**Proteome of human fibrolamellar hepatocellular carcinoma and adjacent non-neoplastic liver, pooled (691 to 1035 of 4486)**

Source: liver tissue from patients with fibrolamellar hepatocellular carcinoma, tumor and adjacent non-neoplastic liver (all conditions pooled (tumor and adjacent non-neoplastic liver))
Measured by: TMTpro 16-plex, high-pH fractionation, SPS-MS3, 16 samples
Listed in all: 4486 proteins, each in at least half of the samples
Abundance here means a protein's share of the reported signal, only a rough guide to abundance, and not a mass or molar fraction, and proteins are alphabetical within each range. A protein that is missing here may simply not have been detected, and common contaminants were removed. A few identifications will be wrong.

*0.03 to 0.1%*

ABCD3
ANP32A
APOH
BCAP31
CFI
CPT1A
DDOST
EFHD1
F13A1
GDI1
GLRX3
HBG2/HBG1
HNRNPA0
HSD17B11
LMAN2
LRPAP1
LTF
MLYCD
NDRG2
NDUFA10
NDUFA9
NSF
PA2G4
PSMA7
PSMC6
RCN1
RSU1
SEC24D
SNX5
SRP54
TMED2
TRIM28
VCAN
VDAC2

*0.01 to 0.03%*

A0A1W2PNV4 Actin-related protein 2/3 complex subunit 1A
A1CF
ABCE1
ACACB
ACOT13
ACOT9
ACSL4
ACSL5
ACSM2B
ADAR
AFDN
AGMAT
AGT
AGXT2
AHSG
AK4
AKAP12
AKR1C2
ALDH18A1
ALDOC
AMBP
AP1G1
AP2M1
APEH
APEX1
APOA4
APOE
APOL2
APRT
ARHGAP1
ARHGDIB
ARPC5
ASPH
ATP5MG
ATP5PB
BCKDHA
BHMT2
C11orf54
C1R
C1S
C6
C9
CAPN2
CAPNS1
CAPZB
CARS1
CAST
CAV1
CAVIN1
CBX3
CDC37
CISD1
CLIC4
CLPP
CLU
CMAS
CNN3
COBLL1
COL6A2
CORO1B
COTL1
CPNE3
CSE1L
CTNNB1
CTSB
CTSH
CTTN
CUL4B
CYB5R1
CYB5R3
CYCS
CYP1A2
CYP2A6/CYP2A13/CYP2A7
CYP2D6
CYP4A11/CYP4A22
DCTN2
DDX19A
DECR2
DHRS4
DHTKD1
DHX15
DLST
DPYSL3
DTX3L
DYNC1I2
DYSF
ECHDC1
ECPAS
EFTUD2
EIF1AX
EIF2S1
EIF3B
EIF3I
EIF5
EML4
ENTPD5
EPB41
ERAP1
ERLIN1
ERO1A
ESYT1
F2
FAM114A1
FDXR
FERMT3
FGL1
FKBP5
FLOT1
FTH1
FUBP1
FUOM
G6PD
GALE
GBP1
GCDH
GGT5
GLRX
GNAI2
GNB2
GNMT
GPX1
GSPT1
GSS
GSTM3
GUSB
GYS2
H3C15/H3-4/H3C1/…
H4C1
HARS1
HDGF
HEBP1
HIBADH
HMGCS1
HNRNPC
HNRNPR
HPGD
HSD17B13
HSPH1
HUWE1
IDE
IDH3A
IGHG3
IMPA1
IMPDH2
ISOC1
JUP
KHK
LACTB2
LARS1
LDHD
LGALS1
LIMS1
LMAN1
LSS
MACROH2A1
MANF
MARCKS
MARS1
MATR3
MGLL
MIA2/CTAGE1
MPST
MRC1
MTDH
MYL12A/MYL12B
MYL6
MYO1D
MYO1E
NAXE
NDUFA4
NDUFV1
NDUFV2
NHERF1
NID2
NIPSNAP1
NIT2
NOP56
NOP58
NPM1
NQO2
NT5C2
NUMA1
OCIAD2
OGN
OPLAH
ORM2
OTUB1
PABPC4
PAFAH1B1
PAK2
PCYT2
PDHA1
PDLIM1
PDXDC1
PDZK1/PDZK1P1
PGLS
PGM3
PGRMC1
PHYH
PLIN3
PMPCA
PON2
PON3
PPL
PRDX4
PRELP
PRKCSH
PSMA1
PSMA2
PSMA4
PSMB1
PSMB3
PSMB8
PSMC3
PSMD11
PSMD12
PSMD13
PSMD4
PSMD5
PTBP1
PTGR2
PTPN6
QARS1
QPRT
RAB10
RAB11B/RAB11A
RAB14
RAB2A/RAB2B
RAB6A
RAD23B
RAN
RANBP2
RBP4
RDH11
RHOA/RHOC
RMDN1
RO60
RPL10
RPL18A
RPL3
RPL31
RPL5
RPRD1B
RPS11
RPS19
RPS20
RPS24
RPS6
RTN4
SAFB
SAR1B
SARS1
SBDS
SCCPDH
SCFD1
SEC13
SEC24C
SEPTIN2
SERPINB1
SERPINB6
SERPINB9
SF3B3
SHTN1
SLC25A11
SLC25A15
SLC25A3
SLC25A4
SLC2A2
SLK
SMC1A
SNRNP70
SNRPN/SNRPB
SNTB1
SNX6
SNX9
SPRYD4
SPTA1
SPTB
SRP72
SRRT
STAT3
STRAP
STT3A
SUB1
SUCLA2
SUGT1
THBS1
THRAP3
TIMM44
TMEM205
TNC
TNKS1BP1
TNS1
TOMM70
TPM4
TPMT
TPT1
TUBB2A/TUBB2B
TXNRD1
TXNRD2
UBE2I
UBE2L3/UBE2L5
UBR4
UPF1
VDAC3
VIL1
VPS13C
VTN
YBX1
YWHAB
YWHAH